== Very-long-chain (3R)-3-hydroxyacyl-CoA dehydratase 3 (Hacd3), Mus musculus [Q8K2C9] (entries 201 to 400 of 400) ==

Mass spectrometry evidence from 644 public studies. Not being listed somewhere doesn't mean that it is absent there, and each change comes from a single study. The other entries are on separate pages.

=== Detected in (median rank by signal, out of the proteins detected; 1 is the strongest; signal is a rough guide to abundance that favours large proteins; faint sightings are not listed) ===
- embryo | rank 2500 of 5400 (2 studies, 2400 to 2600)
- head | rank 2600 of 5800 (1 study)
- immortalized macrophages | rank 2400 of 4900 (1 study)
- neocortex | rank 2500 of 5100 (1 study)
- soleus muscle | rank 2500 of 5100 (2 studies, 2300 to 2600)
- pre-B cells | rank 1900 of 3100 (1 study)
- cortical astrocytes | rank 2800 of 6500 (1 study)
- subcutaneous white adipose tissue | rank 2700 of 6100 (3 studies, 2400 to 3100)
- liver endothelial cells | rank 2300 of 4100 (1 study)
- nucleus pulposus | rank 2300 of 4300 (1 study)
- right atrium | rank 2700 of 5500 (2 studies, 2600 to 2700)
- Hoxb8 progenitor cells | rank 2500 of 4800 (1 study)
- CLU177 cells | rank 2300 of 4100 (1 study)
- lens | rank 2000 of 3200 (1 study)
- glomerular endothelial cells | rank 2300 of 4000 (1 study)
- gonadal adipose tissue | rank 2900 of 6400 (1 study)
- bone marrow | rank 3200 of 7600 (2 studies, 3000 to 3300)
- LLC cells | rank 2700 of 5500 (1 study)
- NIH-3T3 cells | rank 2800 of 5800 (4 studies, 1100 to 3300)
- J774A.1 cells | rank 2800 of 5900 (1 study)
- γδT17 cells | rank 2900 of 6100 (1 study)
- alveolar macrophages | rank 2400 of 4000 (1 study)
- skeletal muscle | rank 3000 of 6500 (3 studies, 2200 to 4200)
- peritoneal exudate cells | rank 2600 of 4700 (1 study)
- lymph node T cells | rank 3200 of 7000 (1 study)
- macrophages | rank 2800 of 5500 (2 studies, 2000 to 3700)
- NSC-34 cells | rank 3000 of 6300 (1 study)
- osteoclasts | rank 2300 of 3400 (1 study)
- left atrium | rank 2800 of 5300 (2 studies, 2700 to 3000)
- right ventricle | rank 2700 of 4800 (2 studies, 2500 to 2900)
- embryonic stem cells | rank 2900 of 5600 (15 studies, middle half 2400 to 3400)
- spermatocytes | rank 3200 of 7000 (1 study)
- spermatogonia | rank 3300 of 7300 (1 study)
- heart left ventricle | rank 2800 of 5100 (2 studies, 2400 to 3200)
- C2C12 myotubes | rank 2900 of 5400 (2 studies, 1900 to 3900)
- Ba/F3 cells | rank 2800 of 4900 (3 studies, 1900 to 4000)
- heart | rank 2700 of 4600 (14 studies, middle half 2400 to 3300)
- BMA3.1A7 cells | rank 3000 of 5500 (1 study)
- lung tumor | rank 2900 of 5000 (2 studies, 2400 to 3400)
- blastocyst | rank 2900 of 5100 (2 studies, 2800 to 3000)
- MEF cells | rank 2900 of 5100 (1 study)
- cortical neurons (Mus musculus with West Nile virus) | rank 2900 of 4800 (1 study)
- small cell lung cancer cells | rank 3200 of 5700 (1 study)
- blood progenitor cells | rank 3800 of 8300 (1 study)
- left ventricle | rank 2900 of 4800 (3 studies, 2400 to 3500)
- lung adenocarcinoma cells | rank 3300 of 5500 (1 study)
- lung fibroblasts | rank 3700 of 7100 (1 study)
- gastruloids | rank 3200 of 5000 (1 study)
- N9 microglia | rank 3600 of 6300 (1 study)
- retinal progenitor cells | rank 3300 of 4700 (1 study)
- MutuDC cells | rank 3900 of 6400 (1 study)
- pancreatic cancer organoids | rank 3600 of 5100 (1 study)
- mast cells | rank 4500 of 6600 (1 study)

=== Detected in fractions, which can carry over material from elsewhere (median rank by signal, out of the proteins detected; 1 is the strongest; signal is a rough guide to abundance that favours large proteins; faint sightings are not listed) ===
- B16-F10 cells, protein aggregates | rank 140 of 1400 (1 study)
- testis, extracellular vesicles | rank 86 of 500 (1 study)
- brain, extracellular vesicles | rank 270 of 2500 (2 studies, 260 to 280)
- cortical neurons, membranes | rank 280 of 1900 (1 study)
- cortical neuron soma, soma | rank 500 of 5800 (1 study)
- brain, pericentric heterochromatin | rank 390 of 2800 (1 study)
- retina outer nuclear layer, outer nuclear layer | rank 420 of 3200 (1 study)
- retina, membranes | rank 430 of 2600 (2 studies, 110 to 740)
- cerebral cortex, synaptosomes | rank 730 of 6400 (2 studies)
- lung, extracellular vesicles | rank 470 of 2600 (1 study)
- liver, mitochondria | rank 490 of 2700 (1 study)
- primary hepatocytes, insoluble fraction | rank 440 of 2200 (1 study)
- brain microvessels, microvascular fragments | rank 890 of 9100 (1 study)
- cortical neuron neurites, neurites | rank 660 of 4500 (1 study)
- liver, cytoplasm | rank 800 of 6600 (1 study)
- striatum, synaptosomes | rank 880 of 7800 (1 study)
- hippocampus, autophagic vesicles | rank 450 of 1800 (1 study)
- lung, integral membranes | rank 490 of 2200 (1 study)
- inferior colliculus, synaptosome-enriched P2 fraction | rank 760 of 4700 (1 study)
- brain, synaptic vesicles | rank 620 of 3100 (1 study)
- hippocampus, synaptosomes | rank 800 of 5000 (3 studies, 720 to 1300)
- retina photoreceptor segments, photoreceptor segments | rank 620 of 3000 (1 study)
- cerebral cortex, cytosol | rank 1000 of 8200 (1 study)
- striatum, synaptic membranes | rank 640 of 3000 (1 study)
- induced regulatory T cells, cell surface | rank 580 of 2400 (1 study)
- liver, membranes | rank 710 of 3500 (1 study)
- hippocampus, cytosol | rank 1100 of 7800 (1 study)
- cerebellum, synaptic membranes | rank 670 of 3000 (1 study)
- forebrain, integral membranes | rank 540 of 1900 (1 study)
- frontal cortex, synaptosomes | rank 680 of 3000 (1 study)
- intestine, integral membranes | rank 560 of 1900 (1 study)
- liver, pericentric heterochromatin | rank 590 of 2100 (1 study)
- brain and spinal cord, myelin | rank 860 of 4400 (1 study)
- spleen, integral membranes | rank 630 of 2200 (1 study)
- brain, membranes | rank 840 of 3900 (3 studies, 750 to 960)
- hippocampus, P2 membrane fraction | rank 740 of 2900 (1 study)
- mesothelial cells, membranes | rank 850 of 3700 (1 study)
- bone marrow, membranes | rank 1300 of 8500 (1 study)
- prefrontal cortex, synaptic membranes | rank 800 of 3100 (1 study)
- synaptosomes | rank 820 of 3000 (1 study)
- J774 macrophages, light membranes | rank 840 of 3100 (1 study)
- spinal cord, insoluble fraction | rank 940 of 3800 (1 study)
- hepatic stellate cells, membranes | rank 1100 of 3900 (1 study)
- gonadal white adipocytes, culture medium | rank 1500 of 6900 (1 study)
- liver, nuclear extract | rank 1500 of 6500 (1 study)
- embryonic stem cells, nucleus | rank 1800 of 6700 (1 study)
- cerebral cortex, synaptoneurosomes | rank 2100 of 8600 (1 study)

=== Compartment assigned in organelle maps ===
- endoplasmic reticulum | cortical neurons, primary neurons
- endoplasmic reticulum and golgi apparatus | E14TG2a cells

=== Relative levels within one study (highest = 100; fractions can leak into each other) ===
- right atrium 100, left atrium 84, right ventricle 41, left ventricle 33
- podocytes 100, mesangial cells 62, glomerular endothelial cells 29
- liver 100, brain 69, kidney 37
- intestinal crypt (Paneth cell-enriched) 100, intestinal villus 49, intestinal smooth muscle 41
- lung 100, kidney 82, spleen 58, thymus 39
- microglia 100, cultured microglia 55, BV-2 cells 44
- liver 100, brain 81, kidney 43
- brain 100, small intestine 78, lung 77, liver 54, down to heart 12
- dorsal root ganglion 100, dorsal spinal cord 81, sciatic nerve 28, paw skin 15
- fractions of neural stem cells: nucleus 100, whole 82, cytosol 35
- retina 100, rod photoreceptors 45, cone photoreceptors 21
- fractions of 4T1 cells: 2800 g pellet 100, blebbisomes 91, motile vesicles 72, large extracellular vesicles 47, down to small extracellular vesicles 6

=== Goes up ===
- TLR9 ligand added vs none, in wild-type B cells stimulated with anti-IgM and anti-CD40 [splenic CD23+ B cells from mice, purified and stimulated in vitro]: 2.2x (n=4)
- TLR9 ligand added vs none, in Rock1 knockout B cells stimulated with anti-IgM and anti-CD40 [splenic CD23+ B cells from mice, purified and stimulated in vitro]: 2.1x (n=4)
- leukemia with heterozygous mutant IL7R vs control pro/pre-B cells [sorted CD45-intermediate B220-intermediate IgM-negative pro- and pre-B cell precursors from bone marrow of mice]: 1.9x (n=3)
- leukemia with homozygous mutant IL7R vs control pro/pre-B cells [sorted CD45-intermediate B220-intermediate IgM-negative pro- and pre-B cell precursors from bone marrow of mice]: 2.4x (n=3)
- CD3/CD28 activation for 24 h vs non-stimulated, empty vector [primary CD4+ T cells from mice transduced with an empty vector]: 1.7x (n=4)
- CD3/CD28 activation for 48 h vs non-stimulated, empty vector [primary CD4+ T cells from mice transduced with an empty vector]: 1.8x (n=4)
- Atg16l1 knockout (tamoxifen) vs wild type (ethanol) [primary cortico-hippocampal neurons from Atg16l1flox:CAG-CreTmx mice cultured in vitro]: 1.9x (n=3)
- CYLD-deficient vs wild-type, day 3 of reprogramming [mouse embryonic fibroblasts and early iPSC colonies during reprogramming with Yamanaka factors]: 2x (n=3)
- CYLD-deficient vs wild-type, day 4 of reprogramming [mouse embryonic fibroblasts and early iPSC colonies during reprogramming with Yamanaka factors]: 1.5x (n=3)
- RDEB vs wild type, 3-4 weeks old [forepaws of mice]: quantified only in RDEB 4 wk (n=3)
- 120 h vs 0 h [mouse embryonic stem cell-derived gastruloids]: 1.5x (n=3)
- 72 h vs 0 h [mouse embryonic stem cell-derived gastruloids]: 1.7x (n=3)
- 96 h vs 0 h [mouse embryonic stem cell-derived gastruloids]: 1.5x (n=3)
- ethanol vs untreated, in wild-type cells [mouse kidney medullary (KM) cells]: quantified only in WT EtOH (n=3)
- ethanol vs untreated, in Bbs4 knockout cells [mouse kidney medullary (KM) cells]: quantified only in Bbs4 KO EtOH (n=3)
- DEN-induced tumor vs saline-treated liver [mitochondria isolated from liver of adult C3H/HeJ mice]: 1.5x (n=8)
- DEN-induced tumor vs nontumor tissue of DEN-treated mice [mitochondria isolated from liver of adult C3H/HeJ mice]: 1.5x (n=9)
- Apc/Smad4 intestinal cancer cachexia vs wild-type littermates, males [liver of C57BL/6N-background mice]: 1.3x (n=2)
- lanifibranor (30 mg/kg, 21 days) vs vehicle [liver of female Lal-/- (lysosomal acid lipase-deficient) mice]: 3.3x (n=4)
- hepatocyte-specific Atg7 knockout vs control [cytoplasmic fraction of livers from 3-month-old C57BL/6 mice]: 3.3x
- hepatocyte Atg7 knockout with p62 S351A vs control [cytoplasmic fraction of livers from 3-month-old C57BL/6 mice]: 2.3x
- hepatocyte Atg7 knockout with p62 T352A vs control [cytoplasmic fraction of livers from 3-month-old C57BL/6 mice]: 1.9x
- IgE and IL-33 vs untreated [cultured primary mouse mast cells]: 2.1x (n=4)
- IL-4 and IL-33 vs untreated [cultured primary mouse mast cells]: 1.5x (n=4)
- IgE, IL-4 and IL-33 vs untreated [cultured primary mouse mast cells]: 2x (n=4)
- cycloheximide vs control [mouse NIH/3T3 fibroblasts]: quantified only in Cycloheximide (n=4)
- beta-cell Atg7 knockout vs littermate control [islets of Langerhans from young adult mice]: 1.7x (n=3)
- zygotene vs leptotene spermatocytes [sorted male germ cells from mouse testis]: 1.7x (n=3)
- early pachytene vs zygotene spermatocytes [sorted male germ cells from mouse testis]: 1.6x (n=3)
- hypoxia vs normoxia, wild type [murine T cells]: 1.5x (n=4)
- NHWD870 (4 mg/kg, 3 weeks) vs untreated [testis of six-week-old male C57 mice]: 1.5x (n=3)

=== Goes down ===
- anti-CD40 + IL-4 (40 h) vs naive [B cells purified from lymph nodes of adult C57BL/6 mice]: 2.4x (n=3)
- anti-IgM (40 h) vs naive [B cells purified from lymph nodes of adult C57BL/6 mice]: 1.6x (n=3)
- anti-IgM + anti-CD40 (40 h) vs naive [B cells purified from lymph nodes of adult C57BL/6 mice]: 1.8x (n=3)
- anti-IgM + anti-CD40 + IL-4 (40 h) vs naive [B cells purified from lymph nodes of adult C57BL/6 mice]: 2.2x (n=3)
- anti-IgM + IL-4 (40 h) vs naive [B cells purified from lymph nodes of adult C57BL/6 mice]: 2.8x (n=3)
- Tmed10 knockout vs non-targeting control sgRNA [anti-CD3-activated CD8 T cells from spleens of OT-I/Cas9 mice, expanded in culture]: 1.6x (n=6)
- CD3/CD28 stimulation for 48 h vs not stimulated, Foxk1 knockout [CD8+ T cells from wild-type mice]: 1.7x (n=4)
- DSS colitis day 10 vs healthy [decellularized extracellular matrix of colon from mice]: 2.9x (n=5)
- wild-type C. rodentium-attached cells (6 dpi) vs uninfected [EpCAM+ colonic epithelial cells sorted from distal colon of C57BL/6 mice]: 1.4x (n=3)
- 24 h of epiblast-like cell induction vs untreated [mouse embryonic stem cells (E14TG2a) differentiated towards epiblast-like cells]: 1.5x (n=4)
- 48 h of epiblast-like cell induction vs untreated [mouse embryonic stem cells (E14TG2a) differentiated towards epiblast-like cells]: 1.6x (n=4)
- 2iL to serum/LIF for 7 days vs 2iL [mouse E14Tg2a embryonic stem cells]: 1.7x (n=3)
- medium from Atg7 knockout adipocytes vs medium from wild type adipocytes, both on high-fat diet [medium conditioned for 24 h by gonadal white adipose tissue adipocytes from high-fat-diet-fed mice]: 1.8x (n=4)
- CMTR1 conditional knockout (Emx1-Cre) vs wild type [hippocampus of 10-week-old male mice]: 1.3x (n=4)
- LPS (6 h) vs untreated, in MARCKS knockout cells [immortalized mouse macrophages with CRISPR MARCKS knockout]: 1.7x (n=3)
- NRF1 knockout vs control [liver of adult C57BL/6 mice]: 2.9x (n=12)
- hepatocyte Tsc1 knockout with RagA GTP vs wild type [livers of adult female mice after 24 h fasting]: 1.3x (n=4)
- liver-specific Lonp1 knockout vs wild type [liver of mice]: 1.5x (n=3)
- p62 T352A knock-in vs p62 wild type, both with hepatocyte Atg7 knockout [cytoplasmic fraction of livers from 3-month-old C57BL/6 mice]: 1.8x
- bleomycin (21 days) vs PBS, in wild type [lung of adult C57BL/6J mice]: 1.4x (n=3)
- morula vs 8-cell embryo [mouse oocytes and preimplantation embryos]: 1.6x (n=3)
- IFN-γ activation vs resting [phagosomes isolated from RAW264.7 mouse macrophages]: 2.3x (n=3)
- Pkp2 conditional knockout vs control [right ventricle of mice]: 1.4x (n=5)
- activated (CD11a-positive) vs control (CD11a-negative) CD4+ T cells, in P2rx7 knockout mice [flow-sorted splenic CD4+ T cells from Plasmodium chabaudi-infected mice at day 6 of infection]: quantified only in P2rx7-/- control (n=3)
- high-fat diet vs control diet [visceral white adipose tissue of adult male C57BL/6 mice]: 1.7x (n=6)
- high-fat diet in low responders vs control diet [visceral white adipose tissue of adult male C57BL/6 mice]: 1.9x (n=6)

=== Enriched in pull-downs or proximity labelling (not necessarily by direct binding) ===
- CD5-OST pull-down vs wild-type control pull-down, anti-CD3 and anti-CD4 stimulation for 30 s [Strep-Tactin pull-downs from short-term expanded primary CD4+ T cells of mice]: 2.9x (n=3)
- Myc-BirA*-TRIM9 deltaRING pull-down vs Myc-BirA* alone [streptavidin pull-downs of biotinylated proteins from cultured mouse embryonic cortical neurons]: 2.2x (n=2)
- ATG7(2) pull-down vs empty vector pull-down [anti-FLAG pull-downs from Atg7 knockout mouse embryonic fibroblasts]: quantified only in ATG7(2) bait (n=3)
- PSD95-FLAG pull-down vs no-FLAG control [anti-FLAG pull-downs from hippocampus of P150 mice]: quantified only in P150 hippocampus WT (n=3)
- RACK2 pull-down vs beads without RACK2 [pull-downs with avidin beads from mouse liver lysate]: 6.1x (n=2)

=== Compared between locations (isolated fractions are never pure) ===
- MoVes vs small EVs [extracellular vesicles from mouse 4T1 breast cancer cells]: 13x higher (n=3)
- cerebellum vs hippocampus, males [Mus musculus synaptic membranes]: 1.7x higher (n=4)
- BFP-positive vs reporter-negative cells [FACS-sorted cells from mouse embryonic stem cell-derived gastruloids]: 1.9x lower (n=3)
- crypt region (Paneth cell-enriched) vs villi [laser-capture microdissected regions of mouse small intestine]: 2x higher (n=3)
- crypt region (Paneth cell-enriched) vs smooth muscle [laser-capture microdissected regions of mouse small intestine]: 2.5x higher (n=3)
- kidney vs brain [Mus musculus]: 1.9x lower (n=2)
- kidney vs liver, ZT4 [Mus musculus nuclear extract]: 4.1x lower (n=3)
- kidney vs liver, ZT7 [Mus musculus nuclear extract]: 15x lower (n=3)
- left atrium vs left ventricle [heart tissue of mice]: 2x higher (n=3)
- lobule layer 8 vs lobule layer 1 [hepatocytes sorted by CD73 and E-cadherin from mouse liver]: 1.8x lower (n=5)
- liver vs brain [Mus musculus]: 1.4x higher (n=2)
- mesangial cells vs endothelial cells [Mus musculus]: 2x higher (n=5)
- nucleus vs cytosol [mouse neural stem cells]: 2.9x higher (n=4)
- podocytes vs endothelial cells [Mus musculus]: 3.3x higher (n=5)
- outer nuclear layer vs photoreceptor segments, in control mice [Mus musculus]: 1.5x higher (n=6)
- right atrium vs right ventricle [heart tissue of mice]: 2.4x higher (n=3)
- TIS vs parental cell lysate [Mus musculus T-cell blasts]: quantified only in CD4 T cells (n=3)
- exosomes vs parental cell lysate [Mus musculus T-cell blasts]: 1.7x higher (n=3)
- thymus vs spleen [Mus musculus]: 1.6x lower (n=3)

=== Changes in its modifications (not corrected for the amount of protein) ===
- S114 phosphorylation (Q8K2C9): dexamethasone vs untreated, both insulin-stimulated [mouse 3T3-L1 adipocytes differentiated in culture]: 1.6x lower (n=4)
- S114 phosphorylation (Q8K2C9): 72 h of epiblast-like cell induction vs untreated [mouse embryonic stem cells (E14TG2a) differentiated towards epiblast-like cells]: 2.5x lower (n=4)
- S114 phosphorylation (UID33621): 1 Gy X-rays vs unirradiated, 5 min after irradiation [mouse IB10 embryonic stem cells]: 2.6x lower (n=6)
- S114 phosphorylation (Q8K2C9): 32 °C vs 37 °C, both in 350 mOsm/l medium [quiescent primary lung fibroblasts from mice, grown to confluence in culture]: 1.8x lower (n=2)